== rcor1 (REST corepressor 1), Danio rerio ==

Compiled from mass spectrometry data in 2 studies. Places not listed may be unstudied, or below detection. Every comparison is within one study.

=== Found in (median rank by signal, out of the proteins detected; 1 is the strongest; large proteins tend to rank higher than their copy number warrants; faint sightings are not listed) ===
- larval trunk	no. 1000 of 6800 (1 study)
- PAC2 cells	no. 3700 of 6400 (1 study)

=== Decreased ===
- zebrafish PAC2 embryonic cell line cultured cells | day 18 (early stationary phase) vs day 7 (mid-exponential phase) | 1.6× (n=3)